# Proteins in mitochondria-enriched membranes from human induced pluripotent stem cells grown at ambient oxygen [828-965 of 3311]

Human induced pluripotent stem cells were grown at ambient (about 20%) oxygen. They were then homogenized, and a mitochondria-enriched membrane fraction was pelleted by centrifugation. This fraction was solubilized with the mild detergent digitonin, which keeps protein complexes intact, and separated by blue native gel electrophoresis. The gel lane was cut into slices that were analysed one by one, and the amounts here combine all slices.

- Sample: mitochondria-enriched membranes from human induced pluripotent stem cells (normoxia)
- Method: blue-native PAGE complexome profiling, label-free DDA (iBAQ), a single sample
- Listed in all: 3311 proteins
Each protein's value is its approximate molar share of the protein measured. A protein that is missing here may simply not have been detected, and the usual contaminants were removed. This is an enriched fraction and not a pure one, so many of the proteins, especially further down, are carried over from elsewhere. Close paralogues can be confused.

828. ACTR3 – Actin-related protein 3 [P61158]: 170 ppm, usual location: cytoplasm and cytoskeleton
829. TRUB2 – Pseudouridylate synthase TRUB2, mitochondrial [O95900]: 170 ppm, usual location: mitochondrion
830. CD81 – CD81 antigen [P60033]: 160 ppm, usual location: cell membrane and basolateral cell membrane
831. MIX23 – Protein MIX23 [Q4VC31]: 160 ppm
832. RPS17 – Small ribosomal subunit protein eS17 [P08708]: 160 ppm, usual location: cytoplasm and nucleus
833. JUP – Junction plakoglobin [P14923]: 160 ppm, usual location: cell junction and adherens junction
834. PSMB7 – Proteasome subunit beta type-7 [Q99436]: 160 ppm, usual location: cytoplasm and nucleus
835. SFPQ – Splicing factor, proline- and glutamine-rich [P23246]: 160 ppm, usual location: nucleus and cytoplasm
836. FKBP10 – Peptidyl-prolyl cis-trans isomerase FKBP10 [Q96AY3]: 160 ppm, usual location: endoplasmic reticulum
837. RPS21 – Small ribosomal subunit protein eS21 [P63220]: 160 ppm, usual location: cytoplasm and cytosol
838. FUS/TAF15 – RNA-binding protein FUS [P35637]: 160 ppm, usual location: nucleus
839. WDFY1 – WD repeat and FYVE domain-containing protein 1 [Q8IWB7]: 160 ppm, usual location: early endosome
840. STRAP – Serine-threonine kinase receptor-associated protein [Q9Y3F4]: 160 ppm, usual location: cytoplasm and nucleus
841. S100A11 – Protein S100-A11 [P31949]: 160 ppm, usual location: cytoplasm and nucleus
842. CAPRIN1 – Caprin-1 [Q14444]: 160 ppm, usual location: cytoplasm and cytoplasmic ribonucleoprotein granule
843. SPINT1 – Kunitz-type protease inhibitor 1 [O43278]: 160 ppm, usual location: secreted and cytoplasm
844. IGF2BP3 – Insulin-like growth factor 2 mRNA-binding protein 3 [O00425]: 160 ppm, usual location: nucleus and cytoplasm
845. CEND1 – Cell cycle exit and neuronal differentiation protein 1 [Q8N111]: 160 ppm, usual location: membrane
846. BUB3 – Mitotic checkpoint protein BUB3 [O43684]: 160 ppm, usual location: nucleus and chromosome
847. G3BP1 – Ras GTPase-activating protein-binding protein 1 [Q13283]: 160 ppm, usual location: cytoplasm and cytosol
848. HINT2 – Adenosine 5'-monophosphoramidase HINT2 [Q9BX68]: 160 ppm, usual location: mitochondrion
849. ASMTL – Probable bifunctional dTTP/UTP pyrophosphatase/methyltransferase protein [O95671]: 160 ppm
850. ARF6 – ADP-ribosylation factor 6 [P62330]: 160 ppm, usual location: cytoplasm and cytosol
851. CALD1 – Caldesmon [Q05682]: 160 ppm, usual location: cytoplasm and cytoskeleton
852. CD59 – CD59 glycoprotein [P13987]: 160 ppm, usual location: cell membrane and secreted
853. NASP – Nuclear autoantigenic sperm protein [P49321]: 160 ppm, usual location: cytoplasm and nucleus
854. PDK3 – [Pyruvate dehydrogenase (acetyl-transferring)] kinase isozyme 3, mitochondrial [Q15120]: 160 ppm, usual location: mitochondrion
855. CAP1 – Adenylyl cyclase-associated protein 1 [Q01518]: 160 ppm, usual location: cell membrane
856. PCCA – Propionyl-CoA carboxylase alpha chain, mitochondrial [P05165]: 160 ppm, usual location: mitochondrion
857. TMT1A – Thiol S-methyltransferase TMT1A [Q9H8H3]: 160 ppm, usual location: lipid droplet and endoplasmic reticulum
858. IDH3B – Isocitrate dehydrogenase [NAD] subunit beta, mitochondrial [O43837]: 160 ppm, usual location: mitochondrion
859. DPYSL3 – Dihydropyrimidinase-related protein 3 [Q14195]: 160 ppm, usual location: cytoplasm and cell projection
860. TOMM6 – Mitochondrial import receptor subunit TOM6 homolog [Q96B49]: 160 ppm, usual location: mitochondrion
861. HMGCL – Hydroxymethylglutaryl-CoA lyase, mitochondrial [P35914]: 160 ppm, usual location: mitochondrion and peroxisome
862. PSMB1 – Proteasome subunit beta type-1 [P20618]: 160 ppm, usual location: cytoplasm and nucleus
863. MT-ND1 – NADH-ubiquinone oxidoreductase chain 1 [P03886]: 160 ppm, usual location: mitochondrion
864. CBR1 – Carbonyl reductase [NADPH] 1 [P16152]: 160 ppm, usual location: cytoplasm
865. APRT – Adenine phosphoribosyltransferase [P07741]: 160 ppm, usual location: cytoplasm
866. ATP5PF – ATP synthase peripheral stalk subunit F6, mitochondrial [P18859]: 160 ppm, usual location: mitochondrion
867. ABHD12 – Lysophosphatidylserine lipase ABHD12 [Q8N2K0]: 160 ppm, usual location: endoplasmic reticulum
868. MFGE8 – Lactadherin [Q08431]: 150 ppm, usual location: membrane and secreted
869. STT3B – Dolichyl-diphosphooligosaccharide--protein glycosyltransferase subunit STT3B [Q8TCJ2]: 150 ppm, usual location: endoplasmic reticulum
870. PCNA – Proliferating cell nuclear antigen [P12004]: 150 ppm, usual location: nucleus
871. ACTR2 – Actin-related protein 2 [P61160]: 150 ppm, usual location: cytoplasm and cytoskeleton
872. TMED5 – Transmembrane emp24 domain-containing protein 5 [Q9Y3A6]: 150 ppm, usual location: endoplasmic reticulum and Golgi
873. TMED3 – Transmembrane emp24 domain-containing protein 3 [Q9Y3Q3]: 150 ppm, usual location: endoplasmic reticulum and Golgi
874. CAV1 – Caveolin-1 [Q03135]: 150 ppm, usual location: Golgi and cell membrane
875. EEF1B2 – Elongation factor 1-beta [P24534]: 150 ppm
876. SEC63 – Translocation protein SEC63 homolog [Q9UGP8]: 150 ppm, usual location: endoplasmic reticulum
877. CYB561D2 – Transmembrane reductase CYB561D2 [O14569]: 150 ppm, usual location: endoplasmic reticulum and cytoplasmic vesicle membrane
878. GADD45GIP1 – Large ribosomal subunit protein mL64 [Q8TAE8]: 150 ppm, usual location: mitochondrion and nucleus
879. PSMA5 – Proteasome subunit alpha type-5 [P28066]: 150 ppm, usual location: cytoplasm and nucleus
880. GNAQ – Guanine nucleotide-binding protein G(q) subunit alpha [P50148]: 150 ppm, usual location: cell membrane and Golgi
881. MMGT1 – ER membrane protein complex subunit 5 [Q8N4V1]: 150 ppm, usual location: endoplasmic reticulum and Golgi
882. CALU – Calumenin [O43852]: 150 ppm, usual location: endoplasmic reticulum and Golgi
883. RPL39P5/RPL39 – Putative ribosomal protein eL39-like 5 [Q59GN2]: 150 ppm
884. MSN – Moesin [P26038]: 150 ppm, usual location: cell membrane and cytoplasm
885. OPA3 – Optic atrophy 3 protein [Q9H6K4]: 150 ppm, usual location: mitochondrion
886. SEC61G – Protein transport protein Sec61 subunit gamma [P60059]: 150 ppm, usual location: endoplasmic reticulum
887. TSTD1 – Thiosulfate:glutathione sulfurtransferase [Q8NFU3]: 150 ppm, usual location: cytoplasm and perinuclear region
888. FDXR – NADPH:adrenodoxin oxidoreductase, mitochondrial [P22570]: 150 ppm, usual location: mitochondrion
889. MRPL3 – Large ribosomal subunit protein uL3m [P09001]: 150 ppm, usual location: mitochondrion
890. PRKCD – Protein kinase C delta type [Q05655]: 150 ppm, usual location: cytoplasm and perinuclear region
891. CLIC4 – Chloride intracellular channel protein 4 [Q9Y696]: 150 ppm, usual location: cytoplasm and cytoskeleton
892. PRODH – Proline dehydrogenase 1, mitochondrial [O43272]: 150 ppm, usual location: mitochondrion
893. SLC38A1 – Sodium-coupled neutral amino acid symporter 1 [Q9H2H9]: 150 ppm, usual location: cell membrane
894. COQ5 – 2-methoxy-6-polyprenyl-1,4-benzoquinol methylase, mitochondrial [Q5HYK3]: 150 ppm, usual location: mitochondrion
895. GRHPR – Glyoxylate reductase/hydroxypyruvate reductase [Q9UBQ7]: 150 ppm
896. MRPS24 – Small ribosomal subunit protein uS3m [Q96EL2]: 150 ppm, usual location: mitochondrion
897. PEX11B – Peroxisomal membrane protein 11B [O96011]: 150 ppm, usual location: peroxisome
898. ANO10 – Anoctamin-10 [Q9NW15]: 150 ppm, usual location: cell membrane
899. YME1L1 – ATP-dependent zinc metalloprotease YME1L1 [Q96TA2]: 150 ppm, usual location: mitochondrion
900. SEPTIN9 – Septin-9 [Q9UHD8]: 150 ppm, usual location: cytoplasm and cytoskeleton
901. RCC2 – Protein RCC2 [Q9P258]: 150 ppm, usual location: nucleus and nucleolus
902. ERH – Enhancer of rudimentary homolog [P84090]: 150 ppm, usual location: nucleus
903. KYAT3 – Kynurenine--oxoglutarate transaminase 3 [Q6YP21]: 150 ppm
904. CCT5 – T-complex protein 1 subunit epsilon [P48643]: 150 ppm, usual location: cytoplasm and cytoskeleton
905. TARS1 – Threonine--tRNA ligase 1, cytoplasmic [P26639]: 140 ppm, usual location: cytoplasm
906. MRPL32 – Large ribosomal subunit protein bL32m [Q9BYC8]: 140 ppm, usual location: mitochondrion
907. MRPL48 – Large ribosomal subunit protein mL48 [Q96GC5]: 140 ppm, usual location: mitochondrion
908. RAB4A – Ras-related protein Rab-4A [P20338]: 140 ppm, usual location: membrane and cytoplasm
909. SEPHS1 – Selenide, water dikinase 1 [P49903]: 140 ppm, usual location: cell membrane and nucleus
910. GOLT1B – Vesicle transport protein GOT1B [Q9Y3E0]: 140 ppm, usual location: Golgi
911. HIGD2A – HIG1 domain family member 2A, mitochondrial [Q9BW72]: 140 ppm, usual location: mitochondrion
912. IST1 – IST1 homolog [P53990]: 140 ppm, usual location: cytoplasmic vesicle and cytoplasm
913. PPP1CA – Serine/threonine-protein phosphatase PP1-alpha catalytic subunit [P62136]: 140 ppm, usual location: cytoplasm and nucleus
914. GLDC – Glycine dehydrogenase (decarboxylating), mitochondrial [P23378]: 140 ppm, usual location: mitochondrion
915. PPT1 – Palmitoyl-protein thioesterase 1 [P50897]: 140 ppm, usual location: lysosome and secreted
916. TXN – Thioredoxin [P10599]: 140 ppm, usual location: nucleus and cytoplasm
917. EIF1AX/EIF1AY – Eukaryotic translation initiation factor 1A, X-chromosomal [P47813]: 140 ppm, usual location: cytoplasm
918. CPD – Carboxypeptidase D [O75976]: 140 ppm, usual location: cell membrane
919. ISOC2 – Isochorismatase domain-containing protein 2 [Q96AB3]: 140 ppm, usual location: cytoplasm and nucleus
920. EIF2S3/EIF2S3B – Eukaryotic translation initiation factor 2 subunit 3 [P41091]: 140 ppm, usual location: cytoplasm and cytosol
921. ITM2B – Integral membrane protein 2B [Q9Y287]: 140 ppm, usual location: Golgi and cell membrane
922. UGGT1 – UDP-glucose:glycoprotein glucosyltransferase 1 [Q9NYU2]: 140 ppm, usual location: endoplasmic reticulum
923. PALS2 – Protein PALS2 [Q9NZW5]: 140 ppm, usual location: membrane
924. PIPOX – Peroxisomal sarcosine oxidase [Q9P0Z9]: 140 ppm, usual location: peroxisome
925. USO1 – General vesicular transport factor p115 [O60763]: 140 ppm, usual location: cytoplasm and cytosol
926. TNPO1 – Transportin-1 [Q92973]: 140 ppm, usual location: cytoplasm and nucleus
927. ANP32A – Acidic leucine-rich nuclear phosphoprotein 32 family member A [P39687]: 140 ppm, usual location: nucleus and cytoplasm
928. ACTA1/ACTC1/ACTA2/… – Actin, alpha skeletal muscle [P68133]: 140 ppm, usual location: cytoplasm and cytoskeleton
929. TSPO – Translocator protein [P30536]: 140 ppm, usual location: mitochondrion
930. MYL6 – Myosin light polypeptide 6 [P60660]: 140 ppm
931. APEX1 – DNA repair nuclease/redox regulator APEX1 [P27695]: 140 ppm, usual location: nucleus and nucleolus
932. RMDN1 – Regulator of microtubule dynamics protein 1 [Q96DB5]: 140 ppm, usual location: cytoplasm and cytoskeleton
933. PSMB4 – Proteasome subunit beta type-4 [P28070]: 140 ppm, usual location: cytoplasm and nucleus
934. TPD52 – Tumor protein D52 [P55327]: 140 ppm
935. XRCC5 – X-ray repair cross-complementing protein 5 [P13010]: 140 ppm, usual location: nucleus and nucleolus
936. GPC4 – Glypican-4 [O75487]: 140 ppm, usual location: cell membrane and secreted
937. SLC7A1 – High affinity cationic amino acid transporter 1 [P30825]: 140 ppm, usual location: cell membrane
938. SNAP23 – Synaptosomal-associated protein 23 [O00161]: 140 ppm, usual location: cell membrane and synapse
939. NEDD8 – Ubiquitin-like protein NEDD8 [Q15843]: 140 ppm, usual location: nucleus
940. TGOLN2 – Trans-Golgi network integral membrane protein 2 [O43493]: 140 ppm, usual location: cell membrane and Golgi
941. KDSR – 3-ketodihydrosphingosine reductase [Q06136]: 140 ppm, usual location: endoplasmic reticulum
942. COX15 – Heme A synthase COX15 [Q7KZN9]: 140 ppm, usual location: mitochondrion
943. TMEM177 – Transmembrane protein 177 [Q53S58]: 140 ppm, usual location: mitochondrion
944. TMEM9 – Proton-transporting V-type ATPase complex assembly regulator TMEM9 [Q9P0T7]: 140 ppm, usual location: lysosome and late endosome membrane
945. HMGB3 – High mobility group protein B3 [O15347]: 140 ppm, usual location: nucleus and chromosome
946. MRPL16 – Large ribosomal subunit protein uL16m [Q9NX20]: 140 ppm, usual location: mitochondrion
947. SMIM7 – Small integral membrane protein 7 [Q9BQ49]: 140 ppm, usual location: membrane
948. STX7 – Syntaxin-7 [O15400]: 130 ppm, usual location: early endosome membrane
949. ERLIN1 – Erlin-1 [O75477]: 130 ppm, usual location: endoplasmic reticulum
950. COA7 – Cytochrome c oxidase assembly factor 7 [Q96BR5]: 130 ppm, usual location: mitochondrion
951. NAP1L1 – Nucleosome assembly protein 1-like 1 [P55209]: 130 ppm, usual location: nucleus and melanosome
952. LPCAT3 – Lysophospholipid acyltransferase 5 [Q6P1A2]: 130 ppm, usual location: endoplasmic reticulum
953. AGPAT5 – 1-acyl-sn-glycerol-3-phosphate acyltransferase epsilon [Q9NUQ2]: 130 ppm, usual location: endoplasmic reticulum and nucleus
954. RHOT1 – Mitochondrial Rho GTPase 1 [Q8IXI2]: 130 ppm, usual location: mitochondrion
955. SPINT2 – Kunitz-type protease inhibitor 2 [O43291]: 130 ppm, usual location: cell membrane and cytoplasm
956. CDS2 – Phosphatidate cytidylyltransferase 2 [O95674]: 130 ppm, usual location: endoplasmic reticulum
957. STIP1 – Stress-induced-phosphoprotein 1 [P31948]: 130 ppm, usual location: cytoplasm and nucleus
958. ARMC1 – Armadillo repeat-containing protein 1 [Q9NVT9]: 130 ppm, usual location: cytoplasm and mitochondrion
959. LYPLA1 – Acyl-protein thioesterase 1 [O75608]: 130 ppm, usual location: cytoplasm and cell membrane
960. ATP6AP1 – V-type proton ATPase subunit S1 [Q15904]: 130 ppm, usual location: endoplasmic reticulum and cytoplasmic vesicle
961. ARG2 – Arginase-2, mitochondrial [P78540]: 130 ppm, usual location: mitochondrion
962. RBMX/RBMXL1 – RNA-binding motif protein, X chromosome [P38159]: 130 ppm, usual location: nucleus
963. TMED1 – Transmembrane emp24 domain-containing protein 1 [Q13445]: 130 ppm, usual location: cell membrane and endoplasmic reticulum
964. CERS2 – Ceramide synthase 2 [Q96G23]: 130 ppm, usual location: endoplasmic reticulum
965. TMPPE – Transmembrane protein with metallophosphoesterase domain [Q6ZT21]: 130 ppm, usual location: membrane